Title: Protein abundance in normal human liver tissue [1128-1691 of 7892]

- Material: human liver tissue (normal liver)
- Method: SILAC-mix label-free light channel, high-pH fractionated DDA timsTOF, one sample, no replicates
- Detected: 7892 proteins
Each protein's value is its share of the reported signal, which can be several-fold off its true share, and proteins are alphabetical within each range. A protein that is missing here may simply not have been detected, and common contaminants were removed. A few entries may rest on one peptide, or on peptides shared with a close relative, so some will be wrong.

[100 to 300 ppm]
Symbol	Protein
AADAT	Kynurenine/alpha-aminoadipate aminotransferase, mitochondrial
ABCC6	ATP-binding cassette sub-family C member 6
ACBD5	Acyl-CoA-binding domain-containing protein 5
ACIN1	Apoptotic chromatin condensation inducer in the nucleus
AGT	Angiotensinogen
AKAP12	A-kinase anchor protein 12
AKR1C3	Aldo-keto reductase family 1 member C3
AKR7A2	Aflatoxin B1 aldehyde reductase member 2
AMACR	Alpha-methylacyl-CoA racemase
AP1B1	AP-1 complex subunit beta-1
AP2A1	AP-2 complex subunit alpha-1
ASGR1	Asialoglycoprotein receptor 1
ATP2B1	Plasma membrane calcium-transporting ATPase 1
ATP5F1E	ATP synthase F(1) complex subunit epsilon, mitochondrial
ATP5PF	ATP synthase peripheral stalk subunit F6, mitochondrial
ATP6V1E1	V-type proton ATPase subunit E 1
ATP6V1G1	V-type proton ATPase subunit G 1
B2M	Beta-2-microglobulin
BASP1	Brain acid soluble protein 1
BCKDHB	2-oxoisovalerate dehydrogenase subunit beta, mitochondrial
C1S	Complement C1s subcomponent
C7	Complement component C7
C8A	Complement component C8 alpha chain
CAMP	Cathelicidin antimicrobial peptide
CAPNS1	Calpain small subunit 1
CCDC47	PAT complex subunit CCDC47
CCDC93	Coiled-coil domain-containing protein 93
CD2AP	CD2-associated protein
CDC42BPB	Serine/threonine-protein kinase MRCK beta
CFI	Complement factor I
CGNL1	Cingulin-like protein 1
CHDH	Choline dehydrogenase, mitochondrial
CLIP1	CAP-Gly domain-containing linker protein 1
CLPTM1	Putative lipid scramblase CLPTM1
CORO1B	Coronin-1B
COX5A	Cytochrome c oxidase subunit 5A, mitochondrial
COX6C	Cytochrome c oxidase subunit 6C
CPOX	Oxygen-dependent coproporphyrinogen-III oxidase, mitochondrial
CTSZ	Cathepsin Z
CTTN	Src substrate cortactin
CUL3	Cullin-3
CYP20A1	Cytochrome P450 20A1
DBNL	Drebrin-like protein
DDOST	Dolichyl-diphosphooligosaccharide--protein glycosyltransferase 48 kDa subunit
DDX21	Nucleolar RNA helicase 2
DECR2	Peroxisomal 2,4-dienoyl-CoA reductase [(3E)-enoyl-CoA-producing]
DEK	Protein DEK
DHRS4	Dehydrogenase/reductase SDR family member 4
DHX15	ATP-dependent RNA helicase DHX15
DNAJA1	DnaJ homolog subfamily A member 1
DNAJC13	DnaJ homolog subfamily C member 13
DNAJC3	DnaJ homolog subfamily C member 3
DNAJC8	DnaJ homolog subfamily C member 8
DPP3	Dipeptidyl peptidase 3
DUSP3	Dual specificity protein phosphatase 3
EHD1	EH domain-containing protein 1
EHD4	EH domain-containing protein 4
EIF1AX	Eukaryotic translation initiation factor 1A, X-chromosomal
EIF2S1	Eukaryotic translation initiation factor 2 subunit 1
EIF3H	Eukaryotic translation initiation factor 3 subunit H
EIF5B	Eukaryotic translation initiation factor 5B
EPB42	Protein 4.2
F13A1	Coagulation factor XIII A chain
FKBP4	Peptidyl-prolyl cis-trans isomerase FKBP4
FKBP5	Peptidyl-prolyl cis-trans isomerase FKBP5
FSCN1	Fascin
GDI1	Rab GDP dissociation inhibitor alpha
GGCT	Gamma-glutamylcyclotransferase
GLRX	Glutaredoxin-1
GLS2	Glutaminase liver isoform, mitochondrial
GMFG	Glia maturation factor gamma
GPSM2	G-protein-signaling modulator 2
GPX3	Glutathione peroxidase 3
H6PD	GDH/6PGL endoplasmic bifunctional protein
HAO2	2-Hydroxyacid oxidase 2
HBG1	Hemoglobin subunit gamma-1
HEBP1	Heme-binding protein 1
HLA-DRA	HLA class II histocompatibility antigen, DR alpha chain
HMGB3	High mobility group protein B3
HNRNPAB	Heterogeneous nuclear ribonucleoprotein A/B
HNRNPUL1	Heterogeneous nuclear ribonucleoprotein U-like protein 1
HNRNPUL2	Heterogeneous nuclear ribonucleoprotein U-like protein 2
HSPA1L	Heat shock 70 kDa protein 1-like
IARS1	Isoleucine--tRNA ligase, cytoplasmic
IDI1	Isopentenyl-diphosphate Delta-isomerase 1
IGKV2-30	Immunoglobulin kappa variable 2-30
ILVBL	2-hydroxyacyl-CoA lyase 2
ITGAM	Integrin alpha-M
KLKB1	Plasma kallikrein
KRT19	Keratin, type I cytoskeletal 19
KRT7	Keratin, type II cytoskeletal 7
LAMA4	Laminin subunit alpha-4
LARS1	Leucine--tRNA ligase, cytoplasmic
LDB3	LIM domain-binding protein 3
LIMS1	LIM and senescent cell antigen-like-containing domain protein 1
LRRC47	Leucine-rich repeat-containing protein 47
LYZ	Lysozyme C
MARS1	Methionine--tRNA ligase, cytoplasmic
MBL2	Mannose-binding protein C
MECP2	Methyl-CpG-binding protein 2
MIX23	Protein MIX23
MOGS	Mannosyl-oligosaccharide glucosidase
MRTO4	mRNA turnover protein 4 homolog
MTAP	S-methyl-5'-thioadenosine phosphorylase
MYO1D	Unconventional myosin-Id
MYO1E	Unconventional myosin-Ie
NARS1	Asparagine--tRNA ligase, cytoplasmic
NAXD	ATP-dependent (S)-NAD(P)H-hydrate dehydratase
NAXE	NAD(P)H-hydrate epimerase
NDUFB10	NADH dehydrogenase [ubiquinone] 1 beta subcomplex subunit 10
NDUFB9	NADH dehydrogenase [ubiquinone] 1 beta subcomplex subunit 9
NDUFS3	NADH dehydrogenase [ubiquinone] iron-sulfur protein 3, mitochondrial
NLN	Neurolysin, mitochondrial
NPC2	NPC intracellular cholesterol transporter 2
NRP1	Neuropilin-1
NSDHL	Sterol-4-alpha-carboxylate 3-dehydrogenase, decarboxylating
NT5DC1	5'-nucleotidase domain-containing protein 1
NUFIP2	FMR1-interacting protein NUFIP2
OCIAD2	OCIA domain-containing protein 2
OGDHL	2-oxoglutarate dehydrogenase-like, mitochondrial
OSBP	Oxysterol-binding protein 1
PAFAH1B1	Platelet-activating factor acetylhydrolase IB subunit beta
PALM2AKAP2	PALM2-AKAP2 fusion protein
PCNA	Proliferating cell nuclear antigen
PDHB	Pyruvate dehydrogenase E1 component subunit beta, mitochondrial
PDS5B	Sister chromatid cohesion protein PDS5 homolog B
PHKA2	Phosphorylase b kinase regulatory subunit alpha, liver isoform
PITPNB	Phosphatidylinositol transfer protein beta isoform
PKP2	Plakophilin-2
PPIF	Peptidyl-prolyl cis-trans isomerase F, mitochondrial
PRDX4	Peroxiredoxin-4
PRPF19	Pre-mRNA-processing factor 19
PRPSAP1	Phosphoribosyl pyrophosphate synthase-associated protein 1
PSMB6	Proteasome subunit beta type-6
PSMD6	26S proteasome non-ATPase regulatory subunit 6
PTGES3	Prostaglandin E synthase 3
PTGR2	Prostaglandin reductase 2
PUF60	Poly(U)-binding-splicing factor PUF60
QNG1	Queuosine 5'-phosphate N-glycosylase/hydrolase
RAD50	DNA repair protein RAD50
RCN1	Reticulocalbin-1
RETSAT	All-trans-retinol 13,14-reductase
RHOA	Transforming protein RhoA
ROCK1	Rho-associated protein kinase 1
ROCK2	Rho-associated protein kinase 2
RPL19	Large ribosomal subunit protein eL19
RPL21	Large ribosomal subunit protein eL21
RPL36	Large ribosomal subunit protein eL36
RPS15A	Small ribosomal subunit protein uS8
RSL1D1	Ribosomal L1 domain-containing protein 1
RTN4	Reticulon-4
RUVBL1	RuvB-like 1
RUVBL2	RuvB-like 2
S100A12	Protein S100-A12
SACM1L	Phosphatidylinositol-3-phosphatase SAC1
SAR1A	Small COPII coat GTPase SAR1A
SCARB2	Lysosome membrane protein 2
SEC23A	Protein transport protein Sec23A
SEC63	Translocation protein SEC63 homolog
SEPHS1	Selenide, water dikinase 1
SERPINF2	Alpha-2-antiplasmin
SF3B3	Splicing factor 3B subunit 3
SGPL1	Sphingosine-1-phosphate lyase 1
SH3BGRL	Adapter SH3BGRL
SNRPB	Small nuclear ribonucleoprotein-associated proteins B and B'
SNRPD2	Small nuclear ribonucleoprotein Sm D2
SNRPD3	Small nuclear ribonucleoprotein Sm D3
SNU13	NHP2-like protein 1
SPR	Sepiapterin reductase
SQLE	Squalene monooxygenase
SRP68	Signal recognition particle subunit SRP68
SRP72	Signal recognition particle subunit SRP72
SRRT	Serrate RNA effector molecule homolog
SSB	Lupus La protein
SSR1	Translocon-associated protein subunit alpha
STAU1	Double-stranded RNA-binding protein Staufen homolog 1
STT3A	Dolichyl-diphosphooligosaccharide--protein glycosyltransferase subunit STT3A
STT3B	Dolichyl-diphosphooligosaccharide--protein glycosyltransferase subunit STT3B
STXBP3	Syntaxin-binding protein 3
SUOX	Sulfite oxidase, mitochondrial
SYNE2	Nesprin-2
THOP1	Thimet oligopeptidase
TNKS1BP1	182 kDa tankyrase-1-binding protein
TNPO1	Transportin-1
TOP2B	DNA topoisomerase 2-beta
TOR1AIP1	Torsin-1A-interacting protein 1
TRIM25	E3 ubiquitin/ISG15 ligase TRIM25
U2AF2	Splicing factor U2AF 65 kDa subunit
UBA6	Ubiquitin-like modifier-activating enzyme 6
UBE2V1	Ubiquitin-conjugating enzyme E2 variant 1
UFL1	E3 UFM1-protein ligase 1
UGT2B10	UDP-glucuronosyltransferase 2B10
UQCRB	Cytochrome b-c1 complex subunit 7
USP14	Ubiquitin carboxyl-terminal hydrolase 14
USP15	Ubiquitin carboxyl-terminal hydrolase 15
USP47	Ubiquitin carboxyl-terminal hydrolase 47
VTA1	Vacuolar protein sorting-associated protein VTA1 homolog
YBX1	Y-box-binding protein 1
ZCCHC8	Zinc finger CCHC domain-containing protein 8

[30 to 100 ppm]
Symbol	Protein
ABCA8	ABC-type organic anion transporter ABCA8
ABCE1	ATP-binding cassette sub-family E member 1
ABCF1	ATP-binding cassette sub-family F member 1
ACAD11	Acyl-CoA dehydrogenase family member 11
ACAD9	Complex I assembly factor ACAD9, mitochondrial
ACOT9	Acyl-coenzyme A thioesterase 9, mitochondrial
ACSF3	Malonate--CoA ligase ACSF3, mitochondrial
ACSL3	Fatty acid CoA ligase Acsl3
ACTBL2	Beta-actin-like protein 2
ACTR1A	Alpha-centractin
ADAR	Double-stranded RNA-specific adenosine deaminase
ADD3	Gamma-adducin
ADI1	Acireductone dioxygenase
AGRN	Agrin
AKAP1	A-kinase anchor protein 1, mitochondrial
AKR1B1	Aldo-keto reductase family 1 member B1
ALCAM	CD166 antigen
ALG5	Dolichyl-phosphate beta-glucosyltransferase
AMBP	Protein AMBP
ANKFY1	Rabankyrin-5
ANKRD28	Serine/threonine-protein phosphatase 6 regulatory ankyrin repeat subunit A
ANP32B	Acidic leucine-rich nuclear phosphoprotein 32 family member B
ANP32E	Acidic leucine-rich nuclear phosphoprotein 32 family member E
AP1G1	AP-1 complex subunit gamma-1
AP1M1	AP-1 complex subunit mu-1
AP3D1	AP-3 complex subunit delta-1
API5	Apoptosis inhibitor 5
APOOL	MICOS complex subunit MIC27
ARL6IP1	ADP-ribosylation factor-like protein 6-interacting protein 1
ARL8B	ADP-ribosylation factor-like protein 8B
ARMT1	Damage-control phosphatase ARMT1
ARPC3	Actin-related protein 2/3 complex subunit 3
ASPN	Asporin
ATG7	Ubiquitin-like modifier-activating enzyme ATG7
ATP5F1D	ATP synthase F(1) complex subunit delta, mitochondrial
ATP5MK	ATP synthase F(0) complex subunit k, mitochondrial
AZGP1	Zinc-alpha-2-glycoprotein
BBOX1	Gamma-butyrobetaine dioxygenase
BCLAF1	Bcl-2-associated transcription factor 1
BCO2	Carotenoid-cleaving dioxygenase, mitochondrial
BHMT2	S-methylmethionine--homocysteine S-methyltransferase BHMT2
BLVRA	Biliverdin reductase A
BROX	BRO1 domain-containing protein BROX
BUB3	Mitotic checkpoint protein BUB3
BZW1	eIF5-mimic protein 2
C1R	Complement C1r subcomponent
C8B	Complement component C8 beta chain
CAD	Multifunctional protein CAD
CAMSAP1	Calmodulin-regulated spectrin-associated protein 1
CAPN2	Calpain-2 catalytic subunit
CARHSP1	Calcium-regulated heat-stable protein 1
CARS1	Cysteine--tRNA ligase, cytoplasmic
CASK	Peripheral plasma membrane protein CASK
CAV1	Caveolin-1
CCAR2	Cell cycle and apoptosis regulator protein 2
CCDC22	Coiled-coil domain-containing protein 22
CCS	Copper chaperone for superoxide dismutase
CCT6B	T-complex protein 1 subunit zeta-2
CDA	Cytidine deaminase
CDC5L	Cell division cycle 5-like protein
CDH2	Cadherin-2
CERS2	Ceramide synthase 2
CHD4	Chromodomain-helicase-DNA-binding protein 4
CLASP1	CLIP-associating protein 1
CLPP	ATP-dependent Clp protease proteolytic subunit, mitochondrial
CLPX	ATP-dependent clpX-like chaperone, mitochondrial
CLUH	Clustered mitochondria protein homolog
CNBP	CCHC-type zinc finger nucleic acid binding protein
CNPY3	Protein canopy homolog 3
COA3	Cytochrome c oxidase assembly factor 3 homolog, mitochondrial
COA6	Cytochrome c oxidase assembly factor 6 homolog
COASY	Bifunctional coenzyme A synthase
COL18A1	Collagen alpha-1(XVIII) chain
COL4A1	Collagen alpha-1(IV) chain
COPE	Coatomer subunit epsilon
COPS4	COP9 signalosome complex subunit 4
COPS6	COP9 signalosome complex subunit 6
COQ9	Ubiquinone biosynthesis protein COQ9, mitochondrial
CPT1A	Carnitine O-palmitoyltransferase 1, liver isoform
CRIP2	Cysteine-rich protein 2
CSDE1	Cold shock domain-containing protein E1
CTSA	Lysosomal protective protein
CTSS	Cathepsin S
CUL1	Cullin-1
CYBB	NADPH oxidase 2
CYFIP1	Cytoplasmic FMR1-interacting protein 1
DAO	D-amino-acid oxidase
DARS2	Aspartate--tRNA ligase, mitochondrial
DCAF8	DDB1- and CUL4-associated factor 8
DCPS	m7GpppX diphosphatase
DDX19A	ATP-dependent RNA helicase DDX19A
DGLUCY	D-glutamate cyclase, mitochondrial
DHRS7B	Dehydrogenase/reductase SDR family member 7B
DKC1	H/ACA ribonucleoprotein complex subunit DKC1
DNAJA2	DnaJ homolog subfamily A member 2
DNAJB1	DnaJ homolog subfamily B member 1
DNAJB11	DnaJ homolog subfamily B member 11
DNAJC11	DnaJ homolog subfamily C member 11
DNM1L	Dynamin-1-like protein
DNPEP	Aspartyl aminopeptidase
DPP7	Dipeptidyl peptidase 2
DPP9	Dipeptidyl peptidase 9
DRG1	Developmentally-regulated GTP-binding protein 1
DSG2	Desmoglein-2
DST	Dystonin
DTX3L	E3 ubiquitin-protein ligase DTX3L
DYNC1I2	Cytoplasmic dynein 1 intermediate chain 2
EEF1E1	Eukaryotic translation elongation factor 1 epsilon-1
EIF2A	Eukaryotic translation initiation factor 2A
EIF3B	Eukaryotic translation initiation factor 3 subunit B
EIF3J	Eukaryotic translation initiation factor 3 subunit J
EIF3M	Eukaryotic translation initiation factor 3 subunit M
EIF4A3	Eukaryotic initiation factor 4A-III
EIF4G2	Eukaryotic translation initiation factor 4 gamma 2
EIF6	Eukaryotic translation initiation factor 6
ELAVL1	ELAV-like protein 1
ELMO1	Engulfment and cell motility protein 1
EPS15	Epidermal growth factor receptor substrate 15
ERGIC1	Endoplasmic reticulum-Golgi intermediate compartment protein 1
ERH	Enhancer of rudimentary homolog
ETF1	Eukaryotic peptide chain release factor subunit 1
ETNPPL	Ethanolamine-phosphate phospho-lyase
EWSR1	RNA-binding protein EWS
F9	Coagulation factor IX
FAF2	FAS-associated factor 2
FARP1	FERM, ARHGEF and pleckstrin domain-containing protein 1
FARSB	Phenylalanine--tRNA ligase beta subunit
FKBP15	FK506-binding protein 15
FLOT1	Flotillin-1
FN3K	Fructosamine-3-kinase
FUBP1	Far upstream element-binding protein 1
FUS	RNA-binding protein FUS
G3BP1	Ras GTPase-activating protein-binding protein 1
GALT	Galactose-1-phosphate uridylyltransferase
GCA	Grancalcin
GCHFR	GTP cyclohydrolase 1 feedback regulatory protein
GFM1	Elongation factor G, mitochondrial
GJB1	Gap junction beta-1 protein
GK	Glycerol kinase
GLB1	Beta-galactosidase
GLG1	Golgi apparatus protein 1
GLYCTK	Glycerate kinase
GLYR1	Cytokine-like nuclear factor N-PAC
GMFB	Glia maturation factor beta
GMPS	GMP synthase [glutamine-hydrolyzing]
GNAS	Guanine nucleotide-binding protein G(s) subunit alpha isoforms XLas
GNE	Bifunctional UDP-N-acetylglucosamine 2-epimerase/N-acetylmannosamine kinase
GNG12	Guanine nucleotide-binding protein G(I)/G(S)/G(O) subunit gamma-12
GNPDA1	Glucosamine-6-phosphate deaminase 1
GOSR1	Golgi SNAP receptor complex member 1
GPX2	Glutathione peroxidase 2
GPX4	Phospholipid hydroperoxide glutathione peroxidase GPX4
GRB2	Growth factor receptor-bound protein 2
GSPT1	Eukaryotic peptide chain release factor GTP-binding subunit ERF3A
GSTA2	Glutathione S-transferase A2
GTF2I	General transcription factor II-I
GYG1	Glycogenin-1
H2BC20P	Putative histone H2B type 2-C
HACL1	2-hydroxyacyl-CoA lyase 1
HDDC3	Guanosine-3',5'-bis(diphosphate) 3'-pyrophosphohydrolase MESH1
HDHD2	Haloacid dehalogenase-like hydrolase domain-containing protein 2
HDHD3	Haloacid dehalogenase-like hydrolase domain-containing protein 3
HDHD5	Haloacid dehalogenase-like hydrolase domain-containing 5
HEBP2	Heme-binding protein 2
HK1	Hexokinase-1
HLA-B	HLA class I histocompatibility antigen, B alpha chain
HMOX1	Heme oxygenase 1
HMOX2	Heme oxygenase 2
HSD17B8	(3R)-3-hydroxyacyl-CoA dehydrogenase
HTATSF1	17S U2 SnRNP complex component HTATSF1
IAH1	Isoamyl acetate-hydrolyzing esterase 1 homolog
ICE2	Little elongation complex subunit 2
IDE	Insulin-degrading enzyme
IFI16	Gamma-interferon-inducible protein 16
IGF2R	Cation-independent mannose-6-phosphate receptor
IGHA2	Immunoglobulin heavy constant alpha 2
INF2	Inverted formin-2
INHBE	Inhibin beta E chain
IST1	IST1 homolog
JCHAIN	Immunoglobulin J chain
KANK2	KN motif and ankyrin repeat domain-containing protein 2
KGD4	Alpha-ketoglutarate dehydrogenase component 4
KMO	Kynurenine 3-monooxygenase
LAMB1	Laminin subunit beta-1
LAMP1	Lysosome-associated membrane glycoprotein 1
LGALS3BP	Galectin-3-binding protein
LGALS4	Galectin-4
LHPP	Phospholysine phosphohistidine inorganic pyrophosphate phosphatase
LMAN2	Vesicular integral-membrane protein VIP36
LRBA	Lipopolysaccharide-responsive and beige-like anchor protein
LRRFIP1	Leucine-rich repeat flightless-interacting protein 1
LUC7L2	Putative RNA-binding protein Luc7-like 2
MAN2A1	Alpha-mannosidase 2
MAP1B	Microtubule-associated protein 1B
MAPRE1	Microtubule-associated protein RP/EB family member 1
MAT2A	S-adenosylmethionine synthase isoform type-2
MCM3AP	Germinal-center associated nuclear protein
METAP2	Methionine aminopeptidase 2
MIA2	Melanoma inhibitory activity protein 2
MOV10	Helicase MOV-10
MPDZ	Multiple PDZ domain protein
MRC1	Macrophage mannose receptor 1
MT-CO2	Cytochrome c oxidase subunit 2
MT1X	Metallothionein-1X
MTARC1	Mitochondrial amidoxime-reducing component 1
MTOR	Serine/threonine-protein kinase mTOR
MVD	Diphosphomevalonate decarboxylase
NAA15	N-alpha-acetyltransferase 15, NatA auxiliary subunit
NAGK	N-acetyl-D-glucosamine kinase
NAP1L4	Nucleosome assembly protein 1-like 4
NCAM1	Neural cell adhesion molecule 1
NCKAP1	Nck-associated protein 1
NDUFB6	NADH dehydrogenase [ubiquinone] 1 beta subcomplex subunit 6
NDUFS2	NADH dehydrogenase [ubiquinone] iron-sulfur protein 2, mitochondrial
NDUFS6	NADH dehydrogenase [ubiquinone] iron-sulfur protein 6, mitochondrial
NEDD8	Ubiquitin-like protein NEDD8
NHLRC2	NHL repeat-containing protein 2
NID1	Nidogen-1
NID2	Nidogen-2
NIPSNAP3A	Protein NipSnap homolog 3A
NME1	Nucleoside diphosphate kinase A
NOMO2	BOS complex subunit NOMO2
NT5E	5'-nucleotidase
NUDC	Nuclear migration protein nudC
NUDT21	Cleavage and polyadenylation specificity factor subunit 5
NUP210	Nuclear pore membrane glycoprotein 210
NUP214	Nuclear pore complex protein Nup214
NUP93	Nuclear pore complex protein Nup93
OSTC	Oligosaccharyltransferase complex subunit OSTC
OXSM	3-oxoacyl-[acyl-carrier-protein] synthase, mitochondrial
P4HA1	Prolyl 4-hydroxylase subunit alpha-1
PACSIN2	Protein kinase C and casein kinase substrate in neurons protein 2
PAPSS2	Bifunctional 3'-phosphoadenosine 5'-phosphosulfate synthase 2
PCMT1	Protein-L-isoaspartate(D-aspartate) O-methyltransferase
PDHA1	Pyruvate dehydrogenase E1 component subunit alpha, somatic form, mitochondrial
PDXDC1	Pyridoxal-dependent decarboxylase domain-containing protein 1
PF4	Platelet factor 4
PFDN1	Prefoldin subunit 1
PFDN2	Prefoldin subunit 2
PGM3	Phosphoacetylglucosamine mutase
PGRMC2	Membrane-associated progesterone receptor component 2
PI4KA	Phosphatidylinositol 4-kinase alpha
PICALM	Phosphatidylinositol-binding clathrin assembly protein
PITRM1	Presequence protease, mitochondrial
PLS1	Plastin-1
PML	Protein PML
PNP	Purine nucleoside phosphorylase
POSTN	Periostin
PPBP	Platelet basic protein
PPM1A	Protein phosphatase 1A
PPP1R12A	Protein phosphatase 1 regulatory subunit 12A
PREP	Prolyl endopeptidase
PRKCA	Protein kinase C alpha type
PRMT1	Protein arginine N-methyltransferase 1
PRMT5	Protein arginine N-methyltransferase 5
PRPF40A	Pre-mRNA-processing factor 40 homolog A
PSIP1	PC4 and SFRS1-interacting protein
PSMB4	Proteasome subunit beta type-4
PSMB5	Proteasome subunit beta type-5
PSMB7	Proteasome subunit beta type-7
PSMD14	26S proteasome non-ATPase regulatory subunit 14
PSMD7	26S proteasome non-ATPase regulatory subunit 7
PSMD8	26S proteasome non-ATPase regulatory subunit 8
PTER	N-acetyltaurine hydrolase
PTPRC	Receptor-type tyrosine-protein phosphatase C
PTRH2	Peptidyl-tRNA hydrolase 2, mitochondrial
RAB18	Ras-related protein Rab-18
RAB6A	Ras-related protein Rab-6A
RABEP1	Rab GTPase-binding effector protein 1
RAC2	Ras-related C3 botulinum toxin substrate 2
RANGAP1	Ran GTPase-activating protein 1
RASA2	Ras GTPase-activating protein 2
RBBP4	Histone-binding protein RBBP4
RBM39	RNA-binding protein 39
RBP1	Retinol-binding protein 1
RER1	Protein RER1
RNF213	E3 ubiquitin-protein ligase RNF213
RO60	RNA-binding protein RO60
RPA1	Replication protein A 70 kDa DNA-binding subunit
RPL22	Large ribosomal subunit protein eL22
RPL27A	Large ribosomal subunit protein uL15
RPL31	Large ribosomal subunit protein eL31
RPL35A	Large ribosomal subunit protein eL33
RPRD1B	Regulation of nuclear pre-mRNA domain-containing protein 1B
RPS10	Small ribosomal subunit protein eS10
RPS14	Small ribosomal subunit protein uS11
RPS15	Small ribosomal subunit protein uS19
RPS24	Small ribosomal subunit protein eS24
RPS26	Small ribosomal subunit protein eS26
RPS27L	Ribosomal protein eS27-like
RPS6KA3	Ribosomal protein S6 kinase alpha-3
RTRAF	RNA transcription, translation and transport factor protein
S100A11	Protein S100-A11
S100A13	Protein S100-A13
SAFB	Scaffold attachment factor B1
SAMM50	Sorting and assembly machinery component 50 homolog
SARNP	SAP domain-containing ribonucleoprotein
SART3	Spliceosome associated factor 3, U4/U6 recycling protein
SDF2L1	Stromal cell-derived factor 2-like protein 1
SDHC	Succinate dehydrogenase cytochrome b560 subunit, mitochondrial
SDSL	Serine dehydratase-like
SEC61A1	Protein transport protein Sec61 subunit alpha isoform 1
SELENOI	Ethanolaminephosphotransferase 1
SEPTIN10	Septin-10
SERPINF1	Pigment epithelium-derived factor
SERPINH1	Serpin H1
SF1	Splicing factor 1
SF3A3	Splicing factor 3A subunit 3
SFXN2	Sideroflexin-2
SH3GL1	Endophilin-A2
SIL1	Nucleotide exchange factor SIL1
SKIC3	Superkiller complex protein 3
SKP1	S-phase kinase-associated protein 1
SLC16A1	Monocarboxylate transporter 1
SLC25A6	ADP/ATP translocase 3
SLC2A1	Solute carrier family 2, facilitated glucose transporter member 1
SLIRP	SRA stem-loop-interacting RNA-binding protein, mitochondrial
SLK	STE20-like serine/threonine-protein kinase
SRI	Sorcin
SRP54	Signal recognition particle subunit SRP54
SRSF1	Serine/arginine-rich splicing factor 1
SRSF3	Serine/arginine-rich splicing factor 3
SSBP1	Single-stranded DNA-binding protein, mitochondrial
ST6GAL1	Beta-galactoside alpha-2,6-sialyltransferase 1
STIM1	Stromal interaction molecule 1
STRAP	Serine-threonine kinase receptor-associated protein
STXBP2	Syntaxin-binding protein 2
SUCLA2	Succinate--CoA ligase [ADP-forming] subunit beta, mitochondrial
SUMO2	Small ubiquitin-related modifier 2
SUPT16H	FACT complex subunit SPT16
SYNE1	Nesprin-1
TBC1D24	TBC1 domain family member 24
TBL2	Transducin beta-like protein 2
TFAM	Transcription factor A, mitochondrial
TFRC	Transferrin receptor protein 1
THRAP3	Thyroid hormone receptor-associated protein 3
THYN1	Thymocyte nuclear protein 1
TIMM10	Mitochondrial import inner membrane translocase subunit Tim10
TIMM44	Mitochondrial import inner membrane translocase subunit TIM44
TM9SF4	Transmembrane 9 superfamily member 4
TMT1B	Thiol S-methyltransferase TMT1B
TPD52L2	Tumor protein D54
TPM2	Tropomyosin beta chain
TRIP11	Thyroid receptor-interacting protein 11
TSG101	Tumor susceptibility gene 101 protein
TUBB3	Tubulin beta-3 chain
TWF1	Twinfilin-1
TXNDC12	Thioredoxin domain-containing protein 12
TXNDC17	Thioredoxin domain-containing protein 17
TXNL1	Thioredoxin-like protein 1
TYW1	S-adenosyl-L-methionine-dependent tRNA 4-demethylwyosine synthase TYW1
UBA2	SUMO-activating enzyme subunit 2
UBA5	Ubiquitin-like modifier-activating enzyme 5
UCHL3	Ubiquitin carboxyl-terminal hydrolase isozyme L3
UFM1	Ubiquitin-fold modifier 1
UMPS	Uridine 5'-monophosphate synthase
UPF1	Regulator of nonsense transcripts 1
UQCR10	Cytochrome b-c1 complex subunit 9
USP7	Ubiquitin carboxyl-terminal hydrolase 7
VAMP3	Vesicle-associated membrane protein 3
VPS29	Vacuolar protein sorting-associated protein 29
VPS4B	Vacuolar protein sorting-associated protein 4B
WASHC2C	WASH complex subunit 2C
XPNPEP1	Xaa-Pro aminopeptidase 1
XPO7	Exportin-7